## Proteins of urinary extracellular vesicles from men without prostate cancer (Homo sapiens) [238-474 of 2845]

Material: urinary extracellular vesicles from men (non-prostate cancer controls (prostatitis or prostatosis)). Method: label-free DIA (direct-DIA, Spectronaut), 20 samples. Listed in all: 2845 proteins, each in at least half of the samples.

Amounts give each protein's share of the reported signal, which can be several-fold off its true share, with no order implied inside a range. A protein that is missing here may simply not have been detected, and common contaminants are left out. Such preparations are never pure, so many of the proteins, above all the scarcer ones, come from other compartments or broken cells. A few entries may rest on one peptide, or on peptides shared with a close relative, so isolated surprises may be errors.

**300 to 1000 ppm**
* A0A087X2A4
* ATP binding cassette subfamily C member 3 (ABCC3)
* Aminoacylase-1 (ABHD14A-ACY1)
* Angiotensin-converting enzyme 2 (ACE2): annotated in: secreted and cell membrane
* Actin-related protein 3 (ACTR3): annotated in: cytoplasm and cytoskeleton
* Alcohol dehydrogenase class-3 (ADH5): annotated in: cytoplasm
* Angiotensinogen (AGT): annotated in: secreted
* Adenosylhomocysteinase (AHCY): annotated in: cytoplasm and melanosome
* Aldehyde dehydrogenase 1A1 (ALDH1A1): annotated in: cytoplasm and cytosol
* 4-trimethylaminobutyraldehyde dehydrogenase (ALDH9A1): annotated in: cytoplasm and cytosol
* Fructose-bisphosphate aldolase A (ALDOA): annotated in: cytoplasm and myofibril
* Fructose-bisphosphate aldolase C (ALDOC)
* Protein AMBP (AMBP): annotated in: secreted and endoplasmic reticulum
* Annexin A11 (ANXA11): annotated in: cytoplasm and melanosome
* Annexin A2 (ANXA2): annotated in: secreted and extracellular space
* Annexin A7 (ANXA7)
* Diamine oxidase [copper-containing] (AOC1): annotated in: secreted and extracellular space
* Apolipoprotein A-I (APOA1): annotated in: secreted
* Apolipoprotein A-II (APOA2): annotated in: secreted
* Apolipoprotein A-IV (APOA4): annotated in: secreted
* Apolipoprotein E (APOE): annotated in: secreted and extracellular space
* ADP-ribosylation factor 3 (ARF3/ARF1): annotated in: Golgi and cytoplasm
* Rho GDP-dissociation inhibitor 1 (ARHGDIA): annotated in: cytoplasm
* Argininosuccinate synthase (ASS1): annotated in: cytoplasm and cytosol
* Zinc-alpha-2-glycoprotein (AZGP1): annotated in: secreted
* Beta-1,4-galactosyltransferase 1 (B4GALT1): annotated in: Golgi and cell membrane
* Dehydrogenase/reductase SDR family member 6 (BDH2): annotated in: cytoplasm
* Carbonic anhydrase 1 (CA1): annotated in: cytoplasm
* Carbonic anhydrase 4 (CA4): annotated in: cell membrane
* Macrophage-capping protein (CAPG): annotated in: nucleus and cytoplasm
* Leukocyte surface antigen CD47 (CD47): annotated in: cell membrane
* Complement decay-accelerating factor (CD55): annotated in: cell membrane and secreted
* Lymphocyte function-associated antigen 3 (CD58): annotated in: cell membrane
* Complement factor D (CFD): annotated in: secreted
* Charged multivesicular body protein 2a (CHMP2A): annotated in: late endosome membrane and nucleus
* Charged multivesicular body protein 3 (CHMP3): annotated in: cytoplasm and cytosol
* Charged multivesicular body protein 6 (CHMP6): annotated in: endomembrane system and endosome membrane
* C-type lectin domain family 14 member A (CLEC14A): annotated in: membrane
* 2',3'-cyclic-nucleotide 3'-phosphodiesterase (CNP): annotated in: membrane and melanosome
* Contactin-1 (CNTN1): annotated in: cell membrane
* Collagen alpha-1(XVIII) chain (COL18A1): annotated in: secreted and extracellular space
* Collagen alpha-2(I) chain (COL1A2): annotated in: secreted and extracellular space
* Collagen alpha-1(IV) chain (COL4A1): annotated in: secreted and extracellular space
* Collagen alpha-2(IV) chain (COL4A2): annotated in: secreted and extracellular space
* Collagen alpha-2(V) chain (COL5A2): annotated in: secreted and extracellular space
* Coactosin-like protein (COTL1): annotated in: cytoplasm and cytoskeleton
* Carboxypeptidase E (CPE): annotated in: cytoplasmic vesicle and secretory vesicle
* Carboxypeptidase M (CPM): annotated in: cell membrane
* Carboxypeptidase Q (CPQ): annotated in: endoplasmic reticulum and Golgi
* Probable serine carboxypeptidase CPVL (CPVL)
* Protein crumbs homolog 3 (CRB3): annotated in: apical cell membrane and cell junction
* Quinone oxidoreductase (CRYZ): annotated in: cytoplasm
* Dipeptidyl peptidase 1 (CTSC): annotated in: lysosome
* Cathepsin S (CTSS): annotated in: lysosome and secreted
* Death-associated protein 1 (DAP)
* N(G),N(G)-dimethylarginine dimethylaminohydrolase 1 (DDAH1)
* Dipeptidyl peptidase 2 (DPP7): annotated in: lysosome and cytoplasmic vesicle
* EGF-containing fibulin-like extracellular matrix protein 2 (EFEMP2): annotated in: secreted and extracellular space
* Ephrin-A1 (EFNA1): annotated in: cell membrane and secreted
* Eukaryotic translation initiation factor 5A-1 (EIF5A): annotated in: cytoplasm and nucleus
* Protein ELFN1 (ELFN1): annotated in: membrane and cell projection
* Glutamyl aminopeptidase (ENPEP): annotated in: cell membrane
* Ephrin type-B receptor 6 (EPHB6): annotated in: membrane and secreted
* Fatty acid-binding protein, liver (FABP1): annotated in: cytoplasm
* Protein FAM3B (FAM3B): annotated in: secreted
* Fibronectin (FN1): annotated in: secreted and extracellular space
* Plasma alpha-L-fucosidase (FUCA2): annotated in: secreted
* RNA-binding protein FUS (FUS/TAF15): annotated in: nucleus
* Frizzled-8 (FZD8): annotated in: membrane and Golgi
* Galactose mutarotase (GALM): annotated in: cytoplasm
* Lysosomal acid glucosylceramidase (GBA1): annotated in: lysosome
* Guanine nucleotide-binding protein G(i) subunit alpha-1 (GNAI1): annotated in: nucleus and cytoplasm
* Guanine nucleotide-binding protein G(q) subunit alpha (GNAQ): annotated in: cell membrane and Golgi
* Guanine nucleotide-binding protein G(I)/G(S)/G(T) subunit beta-1 (GNB1)
* Guanine nucleotide-binding protein G(I)/G(S)/G(T) subunit beta-2 (GNB2): annotated in: cytoplasm and perinuclear region
* Guanine nucleotide-binding protein G(I)/G(S)/G(O) subunit gamma-12 (GNG12): annotated in: cell membrane
* Aspartate aminotransferase, cytoplasmic (GOT1): annotated in: cytoplasm
* Glypican-1 (GPC1): annotated in: cell membrane and endosome
* Glypican-3 (GPC3): annotated in: cell membrane
* Glycerol-3-phosphate dehydrogenase [NAD(+)], cytoplasmic (GPD1): annotated in: cytoplasm
* Glucose-6-phosphate isomerase (GPI): annotated in: cytoplasm and secreted
* Transmembrane glycoprotein NMB (GPNMB): annotated in: cell membrane and melanosome membrane
* Glutathione peroxidase 3 (GPX3): annotated in: secreted
* Gelsolin (GSN): annotated in: cytoplasm and cytoskeleton
* Glutathione S-transferase P (GSTP1): annotated in: cytoplasm and mitochondrion
* Beta-glucuronidase (GUSB): annotated in: lysosome
* Histone H2B type 1-K (H2BC12/H2BC12L/H2BC5/…): annotated in: nucleus and chromosome
* Hemoglobin subunit delta (HBD)
* Beta-hexosaminidase subunit beta (HEXB): annotated in: lysosome and cytoplasmic vesicle
* Hemopexin (HPX): annotated in: secreted
* Heparan sulfate glucosamine 3-O-sulfotransferase 1 (HS3ST1): annotated in: Golgi
* Heat shock 70 kDa protein 1A (HSPA1A/HSPA1B): annotated in: cytoplasm and nucleus
* Heat shock protein beta-1 (HSPB1): annotated in: cytoplasm and nucleus
* Interferon-induced transmembrane protein 3 (IFITM3): annotated in: cell membrane and late endosome membrane
* Insulin-like growth factor 2 (IGF2): annotated in: secreted
* Insulin-like growth factor-binding protein 3 (IGFBP3): annotated in: secreted and nucleus
* Immunoglobulin heavy constant gamma 3 (IGHG3): annotated in: secreted and cell membrane
* Immunoglobulin heavy constant mu (IGHM): annotated in: secreted and cell membrane
* Immunoglobulin heavy variable 1-18 (IGHV1-18): annotated in: secreted and cell membrane
* Immunoglobulin heavy variable 1-2 (IGHV1-2): annotated in: secreted and cell membrane
* Immunoglobulin heavy variable 1-69 (IGHV1-69): annotated in: secreted and cell membrane
* Immunoglobulin heavy variable 1/OR15-1 (non-functional) (IGHV1OR15-1)
* Immunoglobulin heavy variable 2-70D (IGHV2-70D): annotated in: secreted and cell membrane
* Immunoglobulin heavy variable 3-49 (IGHV3-49): annotated in: secreted and cell membrane
* Immunoglobulin heavy variable 3-64D (IGHV3-64D): annotated in: secreted and cell membrane
* Immunoglobulin heavy variable 3-9 (IGHV3-9): annotated in: secreted and cell membrane
* Immunoglobulin heavy variable 3/OR15-7 (pseudogene) (IGHV3OR15-7)
* Immunoglobulin heavy variable 4-34 (IGHV4-34): annotated in: secreted and cell membrane
* Immunoglobulin heavy variable 6-1 (IGHV6-1): annotated in: secreted and cell membrane
* Immunoglobulin kappa variable 1-16 (IGKV1-16): annotated in: secreted and cell membrane
* Immunoglobulin kappa variable 1-39 (IGKV1-39/IGKV1D-39): annotated in: secreted and cell membrane
* Immunoglobulin kappa variable 1-5 (IGKV1-5): annotated in: secreted and cell membrane
* Immunoglobulin kappa variable 1D-33 (IGKV1D-33/IGKV1-33): annotated in: secreted and cell membrane
* Immunoglobulin kappa variable 2-40 (IGKV2-40/IGKV2D-40): annotated in: secreted and cell membrane
* Immunoglobulin lambda variable 1-44 (IGLV1-44): annotated in: secreted and cell membrane
* Immunoglobulin lambda variable 3-10 (IGLV3-10): annotated in: secreted and cell membrane
* Immunoglobulin lambda variable 7-46 (IGLV7-46): annotated in: secreted and cell membrane
* Putative transmembrane protein INAFM1 (INAFM1): annotated in: membrane
* Immunoglobulin superfamily containing leucine-rich repeat protein (ISLR): annotated in: secreted
* Inter-alpha-trypsin inhibitor heavy chain 4 (ITIH4)
* Integral membrane protein 2B (ITM2B): annotated in: Golgi and cell membrane
* Ketohexokinase (KHK)
* Kit ligand (KITLG): annotated in: cell membrane and cytoplasm
* Lysosome-associated membrane glycoprotein 1 (LAMP1): annotated in: lysosome and endosome membrane
* Galectin-3 (LGALS3): annotated in: cytoplasm and nucleus
* Lutropin subunit beta (LHB): annotated in: secreted
* Low-density lipoprotein receptor-related protein 2 (LRP2): annotated in: apical cell membrane and endosome lumen
* Cell surface glycoprotein MUC18 (MCAM): annotated in: membrane
* Multiple EGF like domains 8 (MEGF8)
* Melanotransferrin (MELTF): annotated in: cell membrane
* rRNA N(6)-adenosine-methyltransferase METTL5 (METTL5): annotated in: nucleus and presynapse
* Maltase-glucoamylase (MGAM): annotated in: apical cell membrane
* Matrix Gla protein (MGP): annotated in: secreted
* Macrophage migration inhibitory factor (MIF): annotated in: secreted and cytoplasm
* Moesin (MSN): annotated in: cell membrane and cytoplasm
* Multivesicular body subunit 12A (MVB12A): annotated in: cytoplasm and nucleus
* Alpha-N-acetylglucosaminidase (NAGLU): annotated in: lysosome
* Nectin-2 (NECTIN2): annotated in: cell membrane
* Nucleoside diphosphate kinase A (NME1): annotated in: cytoplasm and nucleus
* Nucleoside diphosphate kinase (NME1-NME2)
* Olfactomedin-4 (OLFM4): annotated in: secreted and extracellular space
* Osteomodulin (OMD): annotated in: secreted and extracellular space
* polynucleotide adenylyltransferase (PAPOLG)
* Poly(rC)-binding protein 1 (PCBP1): annotated in: nucleus and cytoplasm
* Poly(rC)-binding protein 2 (PCBP2): annotated in: nucleus and cytoplasm
* N-acetylmuramoyl-L-alanine amidase (PGLYRP2): annotated in: secreted and membrane
* 14 kDa phosphohistidine phosphatase (PHPT1): annotated in: cytoplasm
* Pyruvate kinase PKM (PKM): annotated in: cytoplasm and nucleus
* Lysosomal phospholipase A and acyltransferase (PLA2G15): annotated in: lysosome and secreted
* Phospholipid scramblase 1 (PLSCR1): annotated in: cell membrane and nucleus
* Peptidyl-prolyl cis-trans isomerase C (PPIC): annotated in: cytoplasm
* Palmitoyl-protein thioesterase 1 (PPT1): annotated in: lysosome and secreted
* Lysosomal thioesterase PPT2 (PPT2): annotated in: lysosome
* Lysosomal Pro-X carboxypeptidase (PRCP)
* Bone marrow proteoglycan (PRG2): annotated in: secreted and cytoplasmic vesicle
* Vitamin K-dependent protein Z (PROZ): annotated in: secreted
* Prosaposin (PSAP): annotated in: lysosome and secreted
* Proteasome subunit alpha type-3 (PSMA3): annotated in: cytoplasm and nucleus
* Proteasome subunit alpha type-4 (PSMA4): annotated in: cytoplasm and nucleus
* Proteasome subunit alpha type-6 (PSMA6): annotated in: cytoplasm and nucleus
* Proteasome activator complex subunit 1 (PSME1)
* Receptor-type tyrosine-protein phosphatase delta (PTPRD): annotated in: membrane
* Receptor-type tyrosine-protein phosphatase gamma (PTPRG): annotated in: membrane
* Sulfhydryl oxidase 1 (QSOX1): annotated in: Golgi and secreted
* Ras-related protein Rab-11B (RAB11B): annotated in: recycling endosome membrane and cytoplasmic vesicle
* Ras-related protein Ral-A (RALA): annotated in: cell membrane and cleavage furrow
* Ras-related protein Ral-B (RALB): annotated in: cell membrane and midbody
* Retinoic acid receptor responder protein 2 (RARRES2): annotated in: secreted
* Resistin (RETN): annotated in: secreted
* Transforming protein RhoA (RHOA): annotated in: cell membrane and cytoplasm
* Rho-related GTP-binding protein RhoG (RHOG): annotated in: cell membrane
* Ribonuclease pancreatic (RNASE1): annotated in: secreted
* Ribonuclease K6 (RNASE6): annotated in: secreted and lysosome
* Ribonuclease T2 (RNASET2): annotated in: secreted and lysosome
* Roundabout homolog 4 (ROBO4)
* Small ribosomal subunit protein eS7 (RPS7): annotated in: cytoplasm and cytoskeleton
* Reticulon-4 receptor-like 1 (RTN4RL1): annotated in: cell membrane and membrane raft
* Protein S100-A4 (S100A4): annotated in: secreted and nucleus
* Protein S100-A8 (S100A8): annotated in: secreted and cytoplasm
* Protein S100-P (S100P): annotated in: nucleus and cytoplasm
* Sorting and assembly machinery component 50 homolog (SAMM50): annotated in: mitochondrion and cytoplasm
* Lysosome membrane protein 2 (SCARB2): annotated in: lysosome
* Epithelial sodium channel subunit alpha (SCNN1A): annotated in: apical cell membrane and cell projection
* Retinoid-inducible serine carboxypeptidase (SCPEP1): annotated in: secreted
* Methanethiol oxidase (SELENBP1): annotated in: nucleus and cytoplasm
* Serpin family A member 3 (SERPINA3)
* Kallistatin (SERPINA4): annotated in: secreted
* Pigment epithelium-derived factor (SERPINF1): annotated in: secreted and melanosome
* Alpha-2-antiplasmin (SERPINF2): annotated in: secreted
* Secreted frizzled-related protein 1 (SFRP1): annotated in: secreted
* SH3 domain-binding glutamic acid-rich-like protein 3 (SH3BGRL3): annotated in: cytoplasm and cytosol
* Serine hydroxymethyltransferase, cytosolic (SHMT1): annotated in: cytoplasm
* Sialate O-acetylesterase (SIAE): annotated in: lysosome and cytoplasm
* Solute carrier family 11 member 2 (SLC11A2)
* Solute carrier family 13 member 2 (SLC13A2): annotated in: apical cell membrane
* Sialin (SLC17A5): annotated in: basolateral cell membrane and cytoplasmic vesicle
* Solute carrier family 2, facilitated glucose transporter member 5 (SLC2A5): annotated in: apical cell membrane and cell membrane
* Zinc transporter ZIP5 (SLC39A5): annotated in: basolateral cell membrane
* Choline transporter-like protein 2 (SLC44A2): annotated in: cell membrane and mitochondrion
* Choline transporter-like protein 4 (SLC44A4): annotated in: membrane and apical cell membrane
* SLIT and NTRK-like protein 1 (SLITRK1): annotated in: membrane and secreted
* Secreted Ly-6/uPAR domain-containing protein 2 (SLURP2): annotated in: secreted
* Small integral membrane protein 5 (SMIM5): annotated in: membrane
* Signal peptide peptidase-like 2A (SPPL2A): annotated in: late endosome membrane and lysosome
* Sorcin (SRI): annotated in: cytoplasm and sarcoplasmic reticulum membrane
* START domain-containing protein 10 (STARD10): annotated in: cell projection and cilium
* Stomatin (STOM): annotated in: cell membrane and cytoplasm
* Sushi domain-containing protein 2 (SUSD2): annotated in: cell membrane
* Synaptophysin like 1 (SYPL1)
* Protein TFG (TFG): annotated in: endoplasmic reticulum
* Thrombospondin-1 (THBS1): annotated in: secreted and cell surface
* Metalloproteinase inhibitor 2 (TIMP2): annotated in: secreted
* Translation machinery-associated protein 7B (TMA7B/TMA7)
* Transmembrane protein 192 (TMEM192): annotated in: lysosome and late endosome
* Tripeptidyl-peptidase 1 (TPP1): annotated in: lysosome and melanosome
* Tumor susceptibility gene 101 protein (TSG101): annotated in: cytoplasm and early endosome membrane
* Tetraspanin-4 (TSPAN4): annotated in: cell membrane
* Transthyretin (TTR): annotated in: secreted and cytoplasm
* Tubulin alpha-1A chain (TUBA1A): annotated in: cytoplasm and cytoskeleton
* Tubulin beta chain (TUBB): annotated in: cytoplasm and cytoskeleton
* Tubulin beta-4B chain (TUBB4B): annotated in: cytoplasm and cytoskeleton
* Elongation factor Tu, mitochondrial (TUFM): annotated in: mitochondrion
* Thioredoxin (TXN): annotated in: nucleus and cytoplasm
* Ubiquitin-conjugating enzyme E2 D3 (UBE2D3/UBE2D2): annotated in: cell membrane and endosome membrane
* Ubiquitin-conjugating enzyme E2 N (UBE2N): annotated in: nucleus and cytoplasm
* Uroplakin-3a (UPK3A): annotated in: endoplasmic reticulum
* Synaptic vesicle membrane protein VAT-1 homolog (VAT1): annotated in: cytoplasm and mitochondrion
* Vitelline membrane outer layer protein 1 homolog (VMO1): annotated in: secreted
* Vacuolar protein sorting-associated protein 28 homolog (VPS28): annotated in: cell membrane and late endosome membrane
* Vacuolar protein sorting-associated protein 37D (VPS37D): annotated in: late endosome membrane
* Vacuolar protein sorting-associated protein 4B (VPS4B): annotated in: late endosome membrane
* Vacuolar protein sorting-associated protein VTA1 homolog (VTA1): annotated in: cytoplasm and endosome membrane
* Actin nucleation-promoting factor WAS (WAS): annotated in: cytoplasm and cytoskeleton
* WD repeat-containing protein WRAP73 (WRAP73): annotated in: cytoplasm and cytoskeleton
* Xaa-Pro aminopeptidase 2 (XPNPEP2): annotated in: cell membrane
* 14-3-3 protein epsilon (YWHAE): annotated in: nucleus and cytoplasm
* 14-3-3 protein zeta/delta (YWHAZ): annotated in: cytoplasm and melanosome